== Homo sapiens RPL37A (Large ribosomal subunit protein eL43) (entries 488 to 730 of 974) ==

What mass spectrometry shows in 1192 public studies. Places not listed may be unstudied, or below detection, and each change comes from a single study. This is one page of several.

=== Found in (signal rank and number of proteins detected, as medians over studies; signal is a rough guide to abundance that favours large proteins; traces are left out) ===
HEK293A cells: no. 1400 of 4400 (1 study)
embryo: no. 720 of 1200 (1 study)
H1944 cells: no. 1100 of 2700 (1 study)
SU-DIPGXIII cells: no. 1100 of 2600 (1 study)
peripheral blood leukocytes: no. 1400 of 4100 (1 study)
astrocytes (Homo sapiens with Severe acute respiratory syndrome coronavirus 2): no. 1600 of 5600 (1 study)
MOLT-4 cells: no. 1600 of 5600 (2 studies, 1400 to 1800)
monocyte-derived mature dendritic cells (Homo sapiens with Human alphaherpesvirus 2): no. 1300 of 3900 (1 study)
monocyte-derived mature dendritic cells (Homo sapiens with Human alphaherpesvirus 1): no. 1300 of 3900 (1 study)
glioblastoma cells: no. 1500 of 5000 (6 studies, 1300 to 3300)
lymphoblastoid cells: no. 1300 of 3600 (2 studies, 1200 to 1300)
maternal-fetal contact region: no. 750 of 1200 (1 study)
hTERT RPE-1 cells: no. 1800 of 7100 (3 studies, 360 to 2000)
bone marrow stromal cells: no. 1200 of 2800 (2 studies, 530 to 1800)
MM6 cells: no. 1700 of 5900 (1 study)
intrahepatic cholangiocarcinoma cell lines: no. 1100 of 2700 (1 study)
AsPC-1 cells: no. 1400 of 4000 (3 studies, 920 to 3300)
H1688 cells: no. 1000 of 2200 (1 study)
differentiated neural progenitor cells: no. 1700 of 5900 (1 study)
induced neurons: no. 1700 of 6400 (5 studies, 1200 to 4300)
EOL-1 cells: no. 1700 of 5900 (1 study)
Huh7 cells (Homo sapiens with MERS coronavirus): no. 1800 of 6900 (1 study)
PLB-985 cells: no. 1700 of 5900 (1 study)
oral squamous cell carcinoma tissue: no. 900 of 1700 (1 study)
cervical squamous cell carcinoma cells: no. 1800 of 6300 (1 study)
MRC-5 cells (Homo sapiens with Simian adenovirus Y25 with Severe acute respiratory syndrome coronavirus 2): no. 1700 of 5900 (1 study)
Ewing sarcoma xenograft tumors (Homo sapiens with Mus musculus): no. 1700 of 5600 (1 study)
kidney cortex: no. 1500 of 4600 (2 studies, 1300 to 1800)
SNU-C5 cells: no. 2000 of 8000 (1 study)
AML cells: no. 1700 of 5800 (4 studies, 340 to 2700)
lung tumor: no. 1600 of 4700 (5 studies, 1200 to 3600)
jejunal mucosa: no. 1800 of 6400 (1 study)
UT-7 cells: no. 1700 of 5900 (1 study)
tumor: no. 1800 of 6200 (1 study)
RPMI-8226 cells: no. 1800 of 6200 (2 studies, 640 to 3000)
NUGC cells: no. 1100 of 2200 (1 study)
HEL92.1.7 cells: no. 1800 of 5800 (1 study)
MDA-MB-436 cells: no. 940 of 1600 (1 study)
ML-2 cells: no. 1800 of 5800 (1 study)
UMRC-2 cells: no. 1100 of 2400 (1 study)
esophageal epithelium: no. 1200 of 2500 (1 study)
kidney organoids: no. 1500 of 3800 (2 studies, 1200 to 1700)
cholangiocytes: no. 2000 of 7500 (1 study)
vertebra: no. 1800 of 5700 (1 study)
1BR3-hTERT cells: no. 2000 of 7400 (1 study)
iPS cells: no. 1500 of 3800 (4 studies, 1400 to 4200)
A1847 cells: no. 1600 of 4400 (1 study)
GAMG cells: no. 2000 of 7000 (2 studies, 1700 to 2200)
HUVEC-CS cells: no. 1800 of 5900 (1 study)
frontal cortex: no. 1700 of 5300 (2 studies, 1300 to 2200)
N/TERT-1 keratinocytes: no. 2000 of 6900 (1 study)
cortical organoids: no. 1800 of 5500 (2 studies, 1600 to 2000)
lentoid bodies: no. 2200 of 8700 (1 study)
LM3 cells: no. 1700 of 5300 (1 study)
granulosa cells: no. 1500 of 4000 (4 studies, 710 to 3200)
PL-21 cells: no. 1800 of 5700 (1 study)
BT12 cells: no. 1200 of 2400 (1 study)
primary hepatocytes: no. 1700 of 4900 (3 studies, 720 to 2100)
MEL202 R625G-DEG cells: no. 2200 of 7900 (1 study)
SET-2 cells: no. 1900 of 5900 (1 study)
MKL-1 cells (Homo sapiens with Merkel cell polyomavirus): no. 1500 of 3900 (1 study)
choroid plexus organoids: no. 1900 of 6300 (1 study)
amnion: no. 1100 of 2100 (1 study)
cancer cell lines: no. 2000 of 6900 (2 studies, 590 to 3500)
kidney: no. 1300 of 3000 (3 studies, 1100 to 2200)
H1975 cells: no. 1300 of 3000 (1 study)
HFF-1 cells (Homo sapiens with Human betaherpesvirus 5): no. 1700 of 5100 (1 study)
ABC-1 cells: no. 1400 of 3300 (1 study)
OVCAR-8 cells: no. 1600 of 4100 (2 studies, 1400 to 1700)
MKN cells: no. 1200 of 2200 (1 study)
NCI-H1568 cells: no. 2100 of 7200 (1 study)
PANC-1 and stellate cell co-culture: no. 1200 of 2200 (1 study)
A549-hACE2 cells: no. 2000 of 6700 (1 study)
ovarian carcinoma: no. 1700 of 4400 (1 study)
HGEK-16 gingival keratinocytes (Homo sapiens with Aggregatibacter aphrophilus with Aggregatibacter actinomycetemcomitans): no. 1400 of 3300 (1 study)
A549 cells (Homo sapiens with Simian adenovirus Y25 with Severe acute respiratory syndrome coronavirus 2): no. 2000 of 6400 (1 study)
placenta: no. 1300 of 2500 (1 study)
adrenal gland: no. 1800 of 4900 (2 studies, 1400 to 2200)
heart: no. 1700 of 4200 (3 studies, 1100 to 2000)
iPSC-derived astrocytes: no. 2100 of 6900 (3 studies, 500 to 2500)
SKM-1 cells: no. 2000 of 6000 (1 study)
high-grade glioma: no. 1700 of 4600 (1 study)
placental villi (Homo sapiens with Zika virus): no. 1500 of 3200 (1 study)
colon: no. 1800 of 4600 (4 studies, 480 to 3200)
NB4 cells: no. 1800 of 4900 (2 studies, 1400 to 2200)
pancreatic duct-like organoids: no. 1900 of 5200 (2 studies, 1200 to 2500)
RS4;11 cells: no. 2000 of 5800 (1 study)
KBM-7 cells: no. 2300 of 7500 (1 study)
A549-hACE2 cells (Homo sapiens with Severe acute respiratory syndrome coronavirus 2): no. 2100 of 6700 (1 study)
Tig120 fibroblasts: no. 1500 of 3500 (1 study)
hepatocyte spheroids: no. 1500 of 3400 (2 studies, 1400 to 1600)
22Rv1 cells: no. 1900 of 5100 (7 studies, 420 to 2900)
skull: no. 1900 of 5100 (1 study)
bone marrow stromal stem cells: no. 1600 of 3700 (1 study)
left atrium: no. 2000 of 5300 (1 study)
tumor-associated macrophages: no. 1900 of 4700 (2 studies, 1200 to 2500)
coronary artery endothelial cells: no. 1900 of 4700 (3 studies, 710 to 1900)
iPSC-derived astrocytes (Homo sapiens with JC polyomavirus): no. 2400 of 7600 (1 study)
iPSC-derived retinal pigment epithelium: no. 2400 of 7600 (1 study)
KGN cells: no. 1800 of 4100 (3 studies, 1200 to 1900)
circulating osteoprogenitor cells: no. 1500 of 2900 (1 study)
subcutaneous adipose tissue: no. 1900 of 4800 (2 studies, 1100 to 2700)
Burkitt lymphoma tumor: no. 1900 of 4900 (1 study)
cartilage chondrocytes: no. 1500 of 3100 (1 study)
epidermal keratinocytes: no. 1300 of 2100 (2 studies, 720 to 1800)
HPAC cells: no. 1800 of 4300 (2 studies, 790 to 2800)
H292 cells: no. 1100 of 1700 (1 study)
H4 cells: no. 2000 of 5100 (1 study)
liver spheroids: no. 1700 of 3700 (2 studies, 890 to 2500)
HFFF-TERT fibroblasts: no. 2400 of 6900 (2 studies, 2200 to 2500)
bone marrow mesenchymal stromal cells: no. 2000 of 4800 (2 studies, 1500 to 2500)
paraganglioma: no. 1700 of 3500 (1 study)
placenta barrier model: no. 2400 of 7000 (1 study)
KM12L4a cells: no. 2200 of 5600 (1 study)
olfactory mucosa: no. 1700 of 3300 (1 study)
skeletal muscle: no. 1500 of 2700 (6 studies, 1100 to 3300)
HCT-15 cells: no. 2200 of 5900 (2 studies, 290 to 4200)
exocrine pancreas parenchyma: no. 1400 of 2500 (1 study)
air-liquid interface bronchial epithelial cultures (Homo sapiens with Rhinovirus C): no. 1300 of 1900 (1 study)
dermal lymphatic endothelial cells: no. 2000 of 4600 (1 study)
medulloblastoma: no. 2600 of 7700 (2 studies, 1300 to 3800)
RERF-LC-KJ cells: no. 1700 of 3300 (1 study)
skin: no. 1800 of 3400 (7 studies, 810 to 2100)
HFFF-TERT fibroblasts (Homo sapiens with Vaccinia virus): no. 2500 of 6900 (2 studies, 2100 to 2900)
SW480 and SW620 cells: no. 1800 of 3700 (1 study)
femoral artery: no. 1800 of 3600 (1 study)
interventricular septum: no. 2200 of 5400 (1 study)
left ventricle: no. 2300 of 5600 (4 studies, 1400 to 3000)
SCaBER cells: no. 2200 of 5400 (1 study)
SU.86.86 cells: no. 2700 of 7900 (1 study)
retina: no. 2000 of 4100 (2 studies, 1400 to 2500)
GP2d cells: no. 2400 of 6200 (1 study)
meningioma: no. 1400 of 2100 (1 study)
internal thoracic artery endothelial cells: no. 1700 of 3000 (1 study)
sonicate fluid: no. 1600 of 2700 (1 study)
colorectal adenoma: no. 2300 of 5200 (2 studies, 1700 to 2800)
MNT-1 cells: no. 2400 of 5800 (2 studies, 1800 to 3000)
ME-1 cells: no. 2400 of 5800 (1 study)
monocytes (Homo sapiens with Zika virus): no. 1700 of 2800 (1 study)
monocytes: no. 1800 of 3000 (3 studies, 1500 to 1900)
VM-Cub-1 cells: no. 1600 of 2400 (1 study)
medulla oblongata: no. 1700 of 2900 (1 study)
intracellular in epithelial cells (Pseudomonas aeruginosa with Homo sapiens): no. 2100 of 4200 (1 study)
right atrium: no. 2300 of 5200 (2 studies, 1900 to 2800)
colon organoids: no. 1900 of 3300 (3 studies, 1000 to 2800)
kidney tubules: no. 2300 of 5000 (1 study)
craniopharyngioma: no. 2000 of 3600 (1 study)
THP-1 cells (Homo sapiens with Mycobacterium marinum): no. 1800 of 3100 (1 study)
endothelial cells: no. 2100 of 4300 (1 study)
breast: no. 2700 of 6600 (2 studies, 990 to 4300)
intestinal epithelial cell monolayers: no. 2400 of 5500 (1 study)
olfactory bulb: no. 1900 of 3300 (1 study)
bronchoalveolar lavage fluid: no. 2200 of 4600 (1 study)
Panc 10.05 cells: no. 2400 of 5500 (1 study)
UPMM3 cells: no. 1900 of 3200 (1 study)
cancer-associated fibroblasts: no. 2700 of 6700 (2 studies, 2100 to 3300)
neuroepithelial stem cells: no. 1900 of 3200 (1 study)
retinal pigment epithelium: no. 2900 of 7100 (1 study)
MDA-MB-231-LM2 cells: no. 2500 of 5600 (1 study)
naive pluripotent stem cells: no. 2200 of 4300 (1 study)
colon mucosa: no. 2100 of 3700 (4 studies, 1400 to 2200)
iPSC-derived neural cells: no. 3100 of 8300 (1 study)
pluripotent stem cell-derived neurons: no. 2200 of 4100 (1 study)
WaGa cells (Homo sapiens with Merkel cell polyomavirus): no. 2200 of 4200 (1 study)
aortic smooth muscle cells: no. 2500 of 5300 (1 study)
honeycomb cyst airway: no. 2100 of 3500 (1 study)
anus: no. 1800 of 2600 (1 study)
cerebellum: no. 2200 of 3800 (2 studies, 2100 to 2200)
HepAD38 cells: no. 2300 of 4400 (1 study)
THP-1 macrophages (Homo sapiens with Vaccinia virus): no. 3000 of 7200 (1 study)
hippocampus: no. 2300 of 4100 (1 study)
pancreatic cancer cell lines: no. 2100 of 3500 (1 study)
fibroblastic foci: no. 1800 of 2700 (1 study)
KYSE-270 cells: no. 3300 of 8300 (1 study)
sensorimotor cortex: no. 2100 of 3200 (1 study)
Purkinje cells: no. 2100 of 3400 (1 study)
cerebral cortex: no. 2700 of 5600 (3 studies, 2200 to 3500)
embryoid bodies: no. 3100 of 7200 (1 study)
synovial fibroblasts: no. 2900 of 6000 (1 study)
parietal cortex: no. 2300 of 3700 (1 study)
T2 cells: no. 2600 of 4700 (1 study)
LM2 cells: no. 3200 of 7400 (1 study)
brain: no. 2700 of 5100 (3 studies, 1400 to 3200)
occipital cortex: no. 2400 of 3800 (1 study)
middle temporal gyrus: no. 2200 of 3200 (1 study)
RC-K8 cells: no. 3400 of 7800 (1 study)
PNT1A cells: no. 2900 of 5300 (1 study)
differentiated neurons: no. 2200 of 3200 (1 study)
adipocytes: no. 2500 of 3700 (2 studies, 2000 to 3000)
blood neutrophils: no. 2700 of 4500 (3 studies, 1000 to 3200)
VCaP cells: no. 3500 of 7100 (1 study)
PeTa cells: no. 2500 of 3700 (1 study)
synovial membrane: no. 3500 of 7000 (1 study)
pheochromocytoma cells: no. 2500 of 3600 (1 study)
temporal lobe: no. 2600 of 3800 (1 study)
skin-derived mast cells: no. 2700 of 4100 (1 study)
prefrontal cortex: no. 4000 of 8500 (1 study)
ERα-CALUX cells: no. 3000 of 4700 (1 study)
right atrial appendage: no. 2700 of 3900 (1 study)
trophoblast stem cells: no. 2900 of 4400 (1 study)
brainstem: no. 2800 of 4000 (1 study)
iPSC-derived neuronal cells: no. 3900 of 7600 (1 study)
peripheral blood mononuclear cells: no. 3500 of 6100 (2 studies, 2900 to 4100)
COR-L24 cells: no. 4200 of 8500 (1 study)
prostate: no. 3100 of 4700 (2 studies, 1700 to 4600)
temporal cortex: no. 3400 of 5300 (1 study)
TT cells: no. 4400 of 8100 (1 study)
white matter: no. 4000 of 6900 (1 study)
transplanted colon organoids: no. 4000 of 6700 (1 study)
testis: no. 3800 of 5700 (1 study)
kidney tubulointerstitium: no. 4200 of 6800 (1 study)
colon goblet cells: no. 4300 of 6800 (1 study)
HFFF-TERT fibroblasts (Homo sapiens with human cytomegalovirus): no. 4000 of 5800 (1 study)
OCI-Ly1 cells: no. 4700 of 7900 (1 study)
MCF7 and T47D cells: no. 4900 of 7400 (1 study)
NCI-H929 cells: no. 5500 of 8500 (1 study)

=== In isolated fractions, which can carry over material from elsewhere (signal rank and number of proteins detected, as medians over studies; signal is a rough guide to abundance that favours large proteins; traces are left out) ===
HEK293T cells, microsomes: no. 28 of 5600 (1 study)
Huh7 cells, polysomes (Homo sapiens with Poliovirus): no. 29 of 990 (1 study)
Huh7 cells, polysomes: no. 31 of 990 (1 study)
NGP cells, plasma membrane: no. 86 of 5500 (1 study)
KOPN-8 cells, cell surface: no. 57 of 2100 (1 study)
Huh7 cells, polysomes (Homo sapiens with Dengue virus): no. 39 of 880 (1 study)
HEK293 cells, polysome fractions 9-10: no. 71 of 2900 (1 study)
IMR-90 cells, insoluble fraction: no. 120 of 7300 (1 study)
Huh7 cells, polysomes (Homo sapiens with Zika virus): no. 46 of 960 (1 study)
HEK293 cells, polysome fractions 11-20: no. 74 of 2300 (1 study)
HEK293F cells, cytoplasm: no. 130 of 5700 (1 study)
BEL-1 cells, cell surface: no. 81 of 2300 (1 study)
RS4;11 cells, cell surface: no. 97 of 2600 (1 study)
EBV B lymphoblastoid cells, cell surface: no. 100 of 2700 (1 study)
K562 cells, mitochondria soluble fraction: no. 99 of 2200 (1 study)
Expi293F cells, ribosomes: no. 44 of 410 (1 study)
ARPE-19 cells, early endosomes: no. 130 of 2600 (1 study)
mammary epithelial cells, ribosomes: no. 74 of 880 (1 study)
engineered vascular tissue, ECM-enriched extract (guanidine): no. 230 of 7800 (1 study)
ARH-77 cells, cell surface: no. 130 of 2500 (1 study)
UM-UC-3 cells, extracellular matrix: no. 70 of 650 (1 study)
iPSC-derived cardiac fibroblast matrix, decellularized extracellular matrix: no. 220 of 5700 (1 study)
virions (Zaire ebolavirus with Homo sapiens): no. 170 of 3300 (1 study)
L363 cells, cell surface: no. 170 of 3000 (1 study)
HEK293 cells, Sarkosyl-soluble fraction: no. 180 of 3300 (1 study)
ARPE-19 cells, late endosomes: no. 150 of 2400 (1 study)
fibroblasts, ribosomes: no. 65 of 380 (1 study)